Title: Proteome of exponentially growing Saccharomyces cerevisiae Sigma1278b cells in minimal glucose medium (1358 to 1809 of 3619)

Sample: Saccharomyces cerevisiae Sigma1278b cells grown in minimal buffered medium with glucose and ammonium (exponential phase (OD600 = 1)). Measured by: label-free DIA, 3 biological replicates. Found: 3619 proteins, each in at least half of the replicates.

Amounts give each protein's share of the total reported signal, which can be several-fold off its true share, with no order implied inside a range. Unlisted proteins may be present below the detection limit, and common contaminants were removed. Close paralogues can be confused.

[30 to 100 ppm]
ABD1 (mRNA cap guanine-N(7) methyltransferase) [P32783]; ABZ2 (Aminodeoxychorismate lyase) [Q03266]; ACS1 (Acetyl-coenzyme A synthetase 1) [Q01574]; ADD66 (Proteasome assembly chaperone 2) [P36040]; AFG1 (Protein AFG1) [P32317]; AIM18 (Altered inheritance of mitochondria protein 18, mitochondrial) [P38884]; AIM25 (Altered inheritance rate of mitochondria protein 25) [P47140]; AIM41 (Altered inheritance of mitochondria protein 41, mitochondrial) [Q12032]; ALF1 (Tubulin-specific chaperone B) [P53904].
ALO1 (D-arabinono-1,4-lactone oxidase) [P54783]; AMD1 (AMP deaminase) [P15274]; AMD2 (Probable amidase) [P22580]; AOS1 (DNA damage tolerance protein RHC31) [Q06624]; APE1 (Vacuolar aminopeptidase 1) [P14904]; ARC19 (Actin-related protein 2/3 complex subunit 4) [P33204]; ARD1 (N-terminal acetyltransferase A complex catalytic subunit ARD1) [P07347]; ARF3 (ADP-ribosylation factor 3) [P40994]; ARP5 (Actin-related protein 5) [P53946].
ARP7 (Actin-related protein 7) [Q12406]; AST1 (Protein AST1) [P35183]; ATX1 (Copper chaperone ATX1) [P38636]; AVT4 (Vacuolar amino acid transporter 4) [P50944]; BAT2 (Branched-chain-amino-acid aminotransferase, cytosolic) [P47176]; BBC1 (Myosin tail region-interacting protein MTI1) [P47068]; BEM1 (Bud emergence protein 1) [P29366]; BER1 (SRR1-like protein BER1) [Q06688]; BET2 (Geranylgeranyl transferase type-2 subunit beta) [P20133].
BMT6 (25S rRNA (uridine(2843)-N(3))-methyltransferase) [Q12291]; BNA2 (Indoleamine 2,3-dioxygenase) [P47125]; BNA7 (Kynurenine formamidase) [Q04066]; BOI1 (BEM1-interacting protein 1) [P38041]; BOI2 (BEM1-interacting protein 2) [P39969]; BOL1 (BolA-like protein 1) [Q3E793]; BRO1 (Vacuolar-sorting protein BRO1) [P48582]; BRX1 (Ribosome biogenesis protein BRX1) [Q08235]; BUD14 (Bud site selection protein 14) [P27637].
BUD23 (18S rRNA (guanine(1575)-N(7))-methyltransferase) [P25627]; BUD4 (Bud site selection protein 4) [P47136]; BUL1 (Ubiquitin ligase-binding protein BUL1) [P48524]; BZZ1 (Protein BZZ1) [P38822]; CBF5 (H/ACA ribonucleoprotein complex subunit CBF5) [P33322]; CCA1 (CCA tRNA nucleotidyltransferase, mitochondrial) [P21269]; CDC123 (Translation initiation factor eIF2 assembly protein) [Q05791]; CDC55 (Protein phosphatase PP2A regulatory subunit B) [Q00362]; CDC73 (Cell division control protein 73) [Q06697].
CEM1 (3-oxoacyl-[acyl-carrier-protein] synthase homolog) [P39525]; CET1 (mRNA-capping enzyme subunit beta) [O13297]; CFD1 (Cytosolic Fe-S cluster assembly factor CFD1) [P40558]; CFT2 (Cleavage factor two protein 2) [Q12102]; CHC1 (Clathrin heavy chain) [P22137]; CHZ1 (Histone H2A.Z-specific chaperone CHZ1) [P40019]; CIA1 (Cytosolic iron-sulfur protein assembly protein 1) [Q05583]; CIN2 (Tubulin-specific chaperone C) [P46670]; CKA1 (Casein kinase II subunit alpha) [P15790].
CKA2 (Casein kinase II subunit alpha') [P19454]; CKB1 (Casein kinase II subunit beta) [P43639]; CMK2 (Calcium/calmodulin-dependent protein kinase II) [P22517]; CMR1 (DNA damage-binding protein CMR1) [Q12510]; CNA1 (Serine/threonine-protein phosphatase 2B catalytic subunit A1) [P23287]; COA6 (Cytochrome c oxidase assembly factor 6) [Q3E846]; COQ8 (Atypical kinase COQ8, mitochondrial) [P27697]; COY1 (Protein CASP) [P34237]; CPD1 (2',3'-cyclic-nucleotide 3'-phosphodiesterase) [P53314].
CRM1 (Exportin-1) [P30822]; CTA1 (Peroxisomal catalase A) [P15202]; CTF8 (Chromosome transmission fidelity protein 8) [P38877]; CTR1 (Copper transport protein CTR1) [P49573]; CTT1 (Catalase T) [P06115]; CUZ1 (CDC48-associated ubiquitin-like/zinc finger protein 1) [P53899]; CYC7 (Cytochrome c isoform 2) [P00045]; CYC8 (General transcriptional corepressor CYC8) [P14922]; DAD3 (DASH complex subunit DAD3) [P69850].
DAL7 (Malate synthase 2) [P21826]; DBP1 (ATP-dependent RNA helicase DBP1) [P24784]; DBP8 (ATP-dependent RNA helicase DBP8) [P38719]; DDP1 (Diphosphoinositol polyphosphate phosphohydrolase DDP1) [Q99321]; DEP1 (Transcriptional regulatory protein DEP1) [P31385]; DET1 (Broad-range acid phosphatase DET1) [Q99288]; DIS3 (Exosome complex exonuclease DIS3) [Q08162]; DJP1 (DnaJ-like protein 1) [P40564]; DLS1 (Protein DLS1) [P40366].
DNM1 (Dynamin-related protein DNM1) [P54861]; DOM34 (Protein DOM34) [P33309]; DOP1 (Protein DOP1) [Q03921]; DPH6 (Diphthine--ammonia ligase) [Q12429]; DRN1 (CWF19-like protein DRN1) [P53255]; DUS3 (tRNA-dihydrouridine(47) synthase [NAD(P)(+)]) [Q06053]; ECM1 (Shuttling pre-60S factor ECM1) [P39715]; ECM31 (3-methyl-2-oxobutanoate hydroxymethyltransferase) [P38122]; ECT1 (Ethanolamine-phosphate cytidylyltransferase) [P33412].
EDC3 (Enhancer of mRNA-decapping protein 3) [P39998]; EFM1 (Protein-lysine N-methyltransferase EFM1) [P38732]; EGO2 (Protein EGO2) [Q3E830]; EHT1 (Medium-chain fatty acid ethyl ester synthase/esterase 2) [P38295]; EMC10 (Endoplasmic reticulum membrane protein complex subunit 10) [Q12025]; EMI2 (Putative glucokinase-2) [Q04409]; EMP24 (Endosomal protein P24B) [P32803]; ENA1/ENA2/ENA5 (Sodium/potassium exporting P-type ATPase 1) [P13587]; ENP1 (Essential nuclear protein 1) [P38333].
ENT1 (Epsin-1) [Q12518]; ERG26 (Sterol-4-alpha-carboxylate 3-dehydrogenase ERG26, decarboxylating) [P53199]; ERR3 (Enolase-related protein 3) [P42222]; ESF1 (Pre-rRNA-processing protein ESF1) [Q06344]; FAA1 (Long-chain-fatty-acid--CoA ligase 1) [P30624]; FAD1 (Flavin adenine dinucleotide synthase) [P38913]; FAL1 (ATP-dependent RNA helicase FAL1) [Q12099]; FAU1 (5-formyltetrahydrofolate cyclo-ligase) [P40099]; FCP1 (RNA polymerase II subunit A C-terminal domain phosphatase) [Q03254].
FET3 (Iron transport multicopper oxidase FET3) [P38993]; FLO11 (Flocculation protein FLO11) [P08640]; FMP41 (Oxaloacetate tautomerase FMP41, mitochondrial) [P53889]; FOL3 (Dihydrofolate synthetase) [Q12676]; FRQ1 (Calcium-binding protein NCS-1) [Q06389]; FSH2 (Family of serine hydrolases 2) [Q05015]; FSH3 (Family of serine hydrolases 3) [Q99369]; FYV7 (rRNA-processing protein FYV7) [Q12247]; GAS3 (Probable 1,3-beta-glucanosyltransferase GAS3) [Q03655].
GCD10 (tRNA (adenine(58)-N(1))-methyltransferase non-catalytic subunit TRM6) [P41814]; GCN1 (eIF-2-alpha kinase activator GCN1) [P33892]; GCN20 (Protein GCN20) [P43535]; GCN5 (Histone acetyltransferase GCN5) [Q03330]; GCY1 (Glycerol 2-dehydrogenase (NADP(+))) [P14065]; GDB1 (Glycogen debranching enzyme) [Q06625]; GDH2 (NAD-specific glutamate dehydrogenase) [P33327]; GIM4 (Prefoldin subunit 2) [P40005]; GIP3 (GLC7-interacting protein 3) [Q03016].
GLE2 (mRNA export factor GLE2) [P40066]; GON7 (EKC/KEOPS complex subunit GON7) [P46984]; GPA1 (Guanine nucleotide-binding protein alpha-1 subunit) [P08539]; GPA2 (Guanine nucleotide-binding protein alpha-2 subunit) [P10823]; GPM2 (Phosphoglycerate mutase 2) [Q12008]; GRX4 (Monothiol glutaredoxin-4) [P32642]; GSF2 (Glucose-signaling factor 2) [Q04697]; GTB1 (Glucosidase 2 subunit beta) [Q04924]; HAS1 (ATP-dependent RNA helicase HAS1) [Q03532].
HAT1 (Histone acetyltransferase type B catalytic subunit) [Q12341]; HAT2 (Histone acetyltransferase type B subunit 2) [P39984]; HCS1 (DNA polymerase alpha-associated DNA helicase A) [P34243]; HIF1 (HAT1-interacting factor 1) [Q12373]; HRB1 (Serine/arginine (SR)-type shuttling mRNA binding protein HRB1) [P38922]; HRT1 (RING-box protein HRT1) [Q08273]; HSF1 (Heat shock transcription factor) [P10961]; IBA57 (Iron-sulfur cluster assembly factor IBA57, mitochondrial) [P47158]; ICL1 (Isocitrate lyase) [P28240].
ICP55 (Intermediate cleaving peptidase 55) [P40051]; IDP2 (Isocitrate dehydrogenase [NADP] cytoplasmic) [P41939]; IES1 (Ino eighty subunit 1) [P43579]; IES2 (Ino eighty subunit 2) [P40154]; IES5 (Ino eighty subunit 5) [P40060]; IES6 (Chromatin-remodeling complex subunit IES6) [P32617]; IGO1 (mRNA stability protein IGO1) [P53897]; IGO2 (mRNA stability protein IGO2) [Q9P305]; IKI3 (Elongator complex protein 1) [Q06706].
IMO32 (Probable alcohol acetyltransferase) [P53219]; IMP3 (U3 small nucleolar ribonucleoprotein protein IMP3) [P32899]; INH1 (F(1)-ATPase inhibitor IF(1), mitochondrial) [P01097]; IRC21 (Increased recombination centers protein 21) [Q04772]; ISN1 (IMP-specific 5'-nucleotidase 1) [Q99312]; IST1 (Vacuolar protein sorting-associated protein IST1) [P53843]; IST2 (Increased sodium tolerance protein 2) [P38250]; ISU1 (Iron sulfur cluster assembly protein 1, mitochondrial) [Q03020]; IXR1 (Intrastrand cross-link recognition protein) [P33417].
JAC1 (J-type co-chaperone JAC1, mitochondrial) [P53193]; KAP95 (Importin subunit beta-1) [Q06142]; KRE9 (Cell wall synthesis protein KRE9) [P39005]; KRI1 (Protein KRI1) [P42846]; KRR1 (KRR1 small subunit processome component) [P25586]; LEA1 (U2 small nuclear ribonucleoprotein A') [Q08963]; LGE1 (Transcriptional regulatory protein LGE1) [Q02796]; LIP5 (Lipoyl synthase, mitochondrial) [P32875]; LOC1 (60S ribosomal subunit assembly/export protein LOC1) [P43586].
LSB3 (LAS seventeen-binding protein 3) [P43603]; LSG1 (Large subunit GTPase 1) [P53145]; LSM1 (LSM1-LSM7 complex subunit LSM1) [P47017]; LSM8 (LSM2-LSM8 complex subunit LSM8) [P47093]; LTO1 (Protein LTO1) [P53846]; MAK21 (Ribosome biogenesis protein MAK21) [Q12176]; MAM3 (Protein MAM3) [Q12296]; MCM1 (Pheromone receptor transcription factor) [P11746]; MCM4 (DNA replication licensing factor MCM4) [P30665].
MDM20 (N-terminal acetyltransferase B complex subunit MDM20) [Q12387]; MDM35 (Mitochondrial distribution and morphology protein 35) [O60200]; MEH1 (Protein MEH1) [Q02205]; MEX67 (mRNA export factor MEX67) [Q99257]; MF(ALPHA)1 (Mating factor alpha-1) [P01149]; MGM1 (Dynamin-like GTPase MGM1, mitochondrial) [P32266]; MIC26 (MICOS subunit MIC26) [P50087]; MIC60 (MICOS complex subunit MIC60) [P36112]; MID2 (Cell wall integrity sensor MID2) [P36027].
MIG1 (Regulatory protein MIG1) [P27705]; MLP1 (Protein MLP1) [Q02455]; MOT2 (General negative regulator of transcription subunit 4) [P34909]; MRP1 (Small ribosomal subunit protein mS43) [P10662]; MRP13 (Small ribosomal subunit protein mS27) [P12686]; MRP20 (Large ribosomal subunit protein uL23m) [P32387]; MRP4 (Small ribosomal subunit protein uS2m) [P32902]; MRPL1 (Large ribosomal subunit protein uL1m) [Q04599]; MRPL17 (Large ribosomal subunit protein mL46) [P36528].
MRPL20 (Large ribosomal subunit protein mL58) [P22354]; MRPL37 (Large ribosomal subunit protein mL54) [P36532]; MRPL44 (Large ribosomal subunit protein mL53) [P19956]; MRPL6 (Large ribosomal subunit protein uL6m) [P32904]; MRPS16 (Small ribosomal subunit protein bS16m) [Q02608]; MSO1 (Protein MSO1) [P53604]; MSS51 (Protein MSS51, mitochondrial) [P32335]; MTF1 (Mitochondrial transcription factor 1) [P14908]; MTO1 (Mitochondrial translation optimization protein 1) [P53070].
MTW1 (Kinetochore-associated protein MTW1) [P39731]; MYO2 (Myosin-2) [P19524]; MYO5 (Myosin-5) [Q04439]; MZM1 (Mitochondrial zinc maintenance protein 1, mitochondrial) [Q03429]; NAB2 (Nuclear polyadenylated RNA-binding protein NAB2) [P32505]; NAB6 (RNA-binding protein NAB6) [Q03735]; NAT1 (N-terminal acetyltransferase A complex subunit NAT1) [P12945]; NDI1 (Rotenone-insensitive NADH-ubiquinone oxidoreductase, mitochondrial) [P32340]; NGL2 (RNA exonuclease NGL2) [Q03264].
NGR1 (Negative growth regulatory protein NGR1) [P32831]; NHP10 (Non-histone protein 10) [Q03435]; NIC96 (Nucleoporin NIC96) [P34077]; NIP7 (60S ribosome subunit biogenesis protein NIP7) [Q08962]; NMA1 (Nicotinamide/nicotinic acid mononucleotide adenylyltransferase 1) [Q06178]; NMD3 (60S ribosomal export protein NMD3) [P38861]; NMT1 (Glycylpeptide N-tetradecanoyltransferase) [P14743]; NOG1 (Nucleolar GTP-binding protein 1) [Q02892]; NOP12 (Nucleolar protein 12) [Q08208].
NOP16 (Nucleolar protein 16) [P40007]; NOP53 (Ribosome biogenesis protein NOP53) [Q12080]; NOP6 (Nucleolar protein 6) [Q07623]; NOT3 (General negative regulator of transcription subunit 3) [P06102]; NPR1 (Nitrogen permease reactivator protein) [P22211]; NRP1 (Putative RNA-binding protein involved in heterochromatin assembly) [P32770]; NSA1 (Ribosome biogenesis protein NSA1) [P53136]; NTC20 (Pre-mRNA-splicing factor NTC20) [P38302]; NUC1 (Mitochondrial nuclease) [P08466].
NUP100 (Nucleoporin NUP100/NSP100) [Q02629]; NUP159 (Nucleoporin NUP159) [P40477]; NUP60 (Nucleoporin NUP60) [P39705]; OM45 (Mitochondrial outer membrane protein OM45) [P16547]; OPI10 (Protein OPI10) [Q08202]; OSH2 (Oxysterol-binding protein homolog 2) [Q12451]; OSM1 (Fumarate reductase 2) [P21375]; OTU1 (Ubiquitin thioesterase OTU1) [P43558]; OTU2 (OTU domain-containing protein 2) [P38747].
OXP1 (5-oxoprolinase) [P28273]; OXR1 (Oxidation resistance protein 1) [Q08952]; PAM18 (Mitochondrial import inner membrane translocase subunit TIM14) [Q07914]; PAR32 (Protein PAR32) [Q12515]; PBI2 (Protease B inhibitor 2) [P0CT04]; PBS2 (MAP kinase kinase PBS2) [P08018]; PCC1 (EKC/KEOPS complex subunit PCC1) [Q3E833]; PDR5 (Pleiotropic ABC efflux transporter of multiple drugs) [P33302]; PEA2 (Protein PEA2) [P40091].
PEP8 (Carboxypeptidase Y-deficient protein 8) [P40335]; PET18 (Protein PET18) [P25362]; PGM1 (Phosphoglucomutase 1) [P33401]; PHA2 (Probable prephenate dehydratase) [P32452]; PHM7 (Phosphate metabolism protein 7) [Q12252]; PHO81 (Phosphate system positive regulatory protein PHO81) [P17442]; PIB2 (Glutamine sensor PIB2) [P53191]; PIN3 ([PSI+] inducibility protein 3) [Q06449]; PIN4 (RNA-binding protein PIN4) [P34217].
PIR1 (Cell wall mannoprotein PIR1) [Q03178]; PKR1 (V-type ATPase assembly factor PKR1) [Q03880]; PLB1 (Lysophospholipase 1) [P39105]; POF1 (Nicotinamide mononucleotide adenylyltransferase) [P25576]; POL3 (DNA polymerase delta catalytic subunit) [P15436]; POL31 (DNA polymerase delta small subunit) [P46957]; POR2 (Non-selective voltage-gated ion channel 2) [P40478]; PPH22 (Serine/threonine-protein phosphatase PP2A-2 catalytic subunit) [P23595]; PPM1 (Leucine carboxyl methyltransferase 1) [Q04081].
PRI1 (DNA primase small subunit) [P10363]; PRP19 (Pre-mRNA-processing factor 19) [P32523]; PRP21 (Pre-mRNA-splicing factor PRP21) [P32524]; PRP4 (U4/U6 small nuclear ribonucleoprotein PRP4) [P20053]; PRX1 (Peroxiredoxin PRX1, mitochondrial) [P34227]; PSE1 (Importin subunit beta-3) [P32337]; PTC5 ([Pyruvate dehydrogenase [acetyl-transferring]]-phosphatase 1, mitochondrial) [Q12511]; PUT4 (Proline-specific permease) [P15380]; PYK2 (Pyruvate kinase 2) [P52489].
RAD4 (DNA repair protein RAD4) [P14736]; RAV1 (Regulator of V-ATPase in vacuolar membrane protein 1) [P47104]; RBK1 (Ribokinase) [P25332]; RCK2 (Serine/threonine-protein kinase RCK2) [P38623]; RCR1 (Protein RCR1) [P38212]; REI1 (Cytoplasmic 60S subunit biogenesis factor REI1) [P38344]; REP2 (Partitioning protein REP2) [P03872]; RFA2 (Replication factor A protein 2) [P26754]; RFS1 (Protein RFS1) [P38234].
RGD1 (RHO GTPase-activating protein RGD1) [P38339]; RGI1 (Respiratory growth induced protein 1) [P40043]; RHO2 (GTP-binding protein RHO2) [P06781]; RIM15 (Serine/threonine-protein kinase RIM15) [P43565]; RIO2 (Serine/threonine-protein kinase RIO2) [P40160]; RIX1 (Pre-rRNA-processing protein RIX1) [P38883]; RIX7 (Ribosome biogenesis ATPase RIX7) [Q07844]; RMD9 (RNA-binding protein RMD9, mitochondrial) [P53140]; RNA15 (mRNA 3'-end-processing protein RNA15) [P25299].
ROM2 (RHO1 GDP-GTP exchange protein 2) [P51862]; RPB3 (DNA-directed RNA polymerase II subunit RPB3) [P16370]; RPC11 (DNA-directed RNA polymerase III subunit RPC10) [Q04307]; RPC17 (DNA-directed RNA polymerase III subunit RPC9) [P47076]; RPC31 (DNA-directed RNA polymerase III subunit RPC7) [P17890]; RPC53 (DNA-directed RNA polymerase III subunit RPC4) [P25441]; RPD3 (Histone deacetylase RPD3) [P32561]; RPL21B (Large ribosomal subunit protein eL21B) [Q12672]; RPL24B (Large ribosomal subunit protein eL24B) [P24000].
RPL40A/RPL40B (Ubiquitin-ribosomal protein eL40A fusion protein) [P0CH08]; RPN5 (26S proteasome regulatory subunit RPN5) [Q12250]; RPN9 (26S proteasome regulatory subunit RPN9) [Q04062]; RRD2 (Serine/threonine-protein phosphatase 2A activator 2) [Q12461]; RRF1 (Ribosome-recycling factor, mitochondrial) [P38771]; RRP1 (Ribosomal RNA-processing protein 1) [P35178]; RRP8 (25S rRNA (adenine(645)-N(1))-methyltransferase) [P38961]; RRP9 (Ribosomal RNA-processing protein 9) [Q06506]; RSM10 (Small ribosomal subunit protein uS10m) [Q03201].
RSM19 (Small ribosomal subunit protein uS19m) [P53733]; RSM25 (Small ribosomal subunit protein mS23) [P40496]; RSM26 (Small ribosomal subunit protein mS42) [P47141]; RTG2 (Retrograde regulation protein 2) [P32608]; RTT10 (tRNA (34-2'-O)-methyltransferase regulator RTT10) [Q08924]; RTT103 (Regulator of Ty1 transposition protein 103) [Q05543]; RUB1 (NEDD8-like protein RUB1) [Q03919]; RUD3 (GRIP domain-containing protein RUD3) [Q12234]; RVS167 (Reduced viability upon starvation protein 167) [P39743].
SAF1 (SCF-associated factor 1) [P38352]; SAG1 (Alpha-agglutinin) [P20840]; SAT4 (Serine/threonine-protein kinase HAL4/SAT4) [P25333]; SCO1 (Protein SCO1, mitochondrial) [P23833]; SDH5 (Succinate dehydrogenase assembly factor 2, mitochondrial) [Q08230]; SDH8 (Succinate dehydrogenase assembly factor 4, mitochondrial) [P38345]; SDT1 (Suppressor of disruption of TFIIS) [P53078]; SEC15 (Exocyst complex component SEC15) [P22224]; SEC18 (Vesicular-fusion protein SEC18) [P18759].
SEC21 (Coatomer subunit gamma) [P32074]; SEC27 (Coatomer subunit beta') [P41811]; SEC9 (Protein transport protein SEC9) [P40357]; SEG1 (Eisosome protein SEG1) [Q04279]; SFB3 (SED5-binding protein 3) [P38810]; SGD1 (Suppressor of glycerol defect protein 1) [Q06132]; SGM1 (Protein SGM1) [P47166]; SGN1 (RNA-binding protein SGN1) [P40561]; SGT1 (Protein SGT1) [Q08446].
SGV1 (Serine/threonine-protein kinase BUR1) [P23293]; SHE3 (SWI5-dependent HO expression protein 3) [P38272]; SIF2 (SIR4-interacting protein SIF2) [P38262]; SIM1 (Probable secreted beta-glucosidase SIM1) [P40472]; SIT4 (Serine/threonine-protein phosphatase PP1-1) [P20604]; SIW14 (Inositol diphosphatase SIW14) [P53965]; SKY1 (Serine/threonine-protein kinase SKY1) [Q03656]; SLA1 (Actin cytoskeleton-regulatory complex protein SLA1) [P32790]; SLG1 (Protein SLG1) [P54867].
SLK19 (Kinetochore protein SLK19) [Q08581]; SLT2 (Mitogen-activated protein kinase SLT2/MPK1) [Q00772]; SMY2 (Protein SMY2) [P32909]; SNC1 (Synaptobrevin homolog 1) [P31109]; SNF2 (Transcription regulatory protein SNF2) [P22082]; SNX4 (Sorting nexin-4) [P47057]; SOK1 (Protein SOK1) [P40317]; SPB1 (27S pre-rRNA (guanosine(2922)-2'-O)-methyltransferase) [P25582]; SPB4 (ATP-dependent rRNA helicase SPB4) [P25808].
SPC19 (DASH complex subunit SPC19) [Q03954]; SPC42 (Spindle pole body component SPC42) [P36094]; SPT15 (TATA-box-binding protein) [P13393]; SPT6 (Transcription elongation factor SPT6) [P23615]; SRC1 (Inner nuclear membrane protein SRC1) [Q03707]; SRP14 (Signal recognition particle subunit SRP14) [P38985]; SRP54 (Signal recognition particle subunit SRP54) [P20424]; SSA3 (Heat shock protein SSA3) [P09435]; SSA4 (Heat shock protein SSA4) [P22202].
SSO1 (Protein SSO1) [P32867]; SSQ1 (Iron-sulfur cluster biogenesis chaperone, mitochondrial) [Q05931]; STE11 (Serine/threonine-protein kinase STE11) [P23561]; STE18 (Guanine nucleotide-binding protein subunit gamma) [P18852]; STH1 (Nuclear protein STH1/NPS1) [P32597]; SUA7 (Transcription initiation factor IIB) [P29055]; SVL3 (Styryl dye vacuolar localization protein 3) [Q03088]; SWH1 (Oxysterol-binding protein homolog 1) [P35845]; SWI3 (SWI/SNF complex subunit SWI3) [P32591].
SYP1 (Suppressor of yeast profilin deletion) [P25623]; TAF10 (SAGA complex/transcription factor TFIID complex subunit TAF10) [Q12030]; TAF9 (SAGA complex/transcription factor TFIID complex subunit TAF9) [Q05027]; TCB3 (Tricalbin-3) [Q03640]; TFA2 (Transcription initiation factor IIE subunit beta) [P36145]; TFG1 (Transcription initiation factor IIF subunit alpha) [P41895]; TFG2 (Transcription initiation factor IIF subunit beta) [P41896]; TIF4632 (Eukaryotic initiation factor 4F subunit p130) [P39936]; TIP41 (Type 2A phosphatase activator TIP41) [Q12199].
TKL2 (Transketolase 2) [P33315]; TMA108 (Protein TMA108) [P40462]; TOM1 (E3 ubiquitin-protein ligase TOM1) [Q03280]; TOR1 (Serine/threonine-protein kinase TOR1) [P35169]; TPD3 (Protein phosphatase PP2A regulatory subunit A) [P31383]; TRL1 (tRNA ligase) [P09880]; TRM1 (tRNA (guanine(26)-N(2))-dimethyltransferase, mitochondrial) [P15565]; TRM11 (tRNA (guanine(10)-N(2))-methyltransferase) [Q12463]; TRM44 (tRNA (uracil-O(2)-)-methyltransferase) [Q02648].
TRP1 (N-(5'-phosphoribosyl)anthranilate isomerase) [P00912]; TUB4 (Tubulin gamma chain) [P53378]; TY2B-OR1 (Transposon Ty2-OR1 Gag-Pol polyprotein) [Q12113]; TYW3 (tRNA wybutosine-synthesizing protein 3) [P53177]; UBA2 (Ubiquitin-activating enzyme E1-like) [P52488]; UBA4 (Adenylyltransferase and sulfurtransferase UBA4) [P38820]; UBC5 (Ubiquitin-conjugating enzyme E2-16 kDa) [P15732]; UBP14 (Ubiquitin carboxyl-terminal hydrolase 14) [P38237]; UBX5 (UBX domain-containing protein 5) [Q06682].
UBX7 (UBX domain-containing protein 7) [P38349]; UFD2 (E4 ubiquitin-protein ligase UFD2) [P54860]; URA10 (Orotate phosphoribosyltransferase 2) [P30402]; USO1 (Intracellular protein transport protein USO1) [P25386]; UTP10 (U3 small nucleolar RNA-associated protein 10) [P42945]; UTP22 (U3 small nucleolar RNA-associated protein 22) [P53254]; UTP30 (Ribosome biogenesis protein UTP30) [P36144]; VAC8 (Vacuolar protein 8) [P39968]; VHS2 (Protein VHS2) [P40463].
VID27 (Vacuolar import and degradation protein 27) [P40157]; VPS29 (Vacuolar protein sorting-associated protein 29) [P38759]; WBP1 (Dolichyl-diphosphooligosaccharide--protein glycosyltransferase subunit WBP1) [P33767]; WHI3 (Protein WHI3) [P34761]; XKS1 (Xylulose kinase) [P42826]; XRN1 (5'-3' exoribonuclease 1) [P22147]; XYL2 (D-xylulose reductase) [Q07993]; YAH1 (Adrenodoxin homolog, mitochondrial) [Q12184]; YBR053C (Uncharacterized protein YBR053C) [P38235].
YBR242W (5'-deoxynucleotidase YBR242W) [P38331]; YCK1 (Casein kinase I homolog 1) [P23291]; YCR016W (Uncharacterized protein YCR016W) [P25617]; YCR102C/YLR460C (Uncharacterized protein YCR102C) [P25608]; YDL144C (Uncharacterized protein YDL144C) [Q07589]; YDR061W (Uncharacterized ABC transporter ATP-binding protein YDR061W) [Q12298]; YFH7 (ATP-dependent kinase YFH7) [P43591]; YGL082W (Uncharacterized protein YGL082W) [P53155]; YGL159W (Uncharacterized protein YGL159W) [P53110].
YGR021W (Probable transcriptional regulatory protein HAH1) [P53212]; YGR111W (Uncharacterized protein YGR111W) [P53265]; YGR122W (Uncharacterized protein YGR122W) [P53272]; YHR122W (MIP18 family protein YHR122W) [P38829]; YIH1 (Protein IMPACT homolog) [P25637]; YJL107C (Uncharacterized protein YJL107C) [P42947]; YJR096W (Uncharacterized oxidoreductase YJR096W) [P47137]; YJR142W (Uncharacterized protein YJR142W) [P47173]; YKL091C (CRAL-TRIO domain-containing protein YKL091C) [P33324].
YLR287C (Uncharacterized protein YLR287C) [Q05881]; YLR361C-A (Uncharacterized protein YLR361C-A) [Q3E795]; YMR178W (Uncharacterized protein YMR178W) [Q03219]; YPL067C (Uncharacterized protein YPL067C) [Q02754]; YPT6 (GTP-binding protein YPT6) [Q99260]; YRB2 (Ran-specific GTPase-activating protein 2) [P40517]; YUH1 (Ubiquitin carboxyl-terminal hydrolase YUH1) [P35127]; YVH1 (Tyrosine-protein phosphatase YVH1) [Q02256]; ZIM17 (Mitochondrial protein import protein ZIM17) [P42844].
ZNG1 (Zinc-regulated GTPase metalloprotein activator 1) [P53729]; ZRT1 (Zinc-regulated transporter 1) [P32804].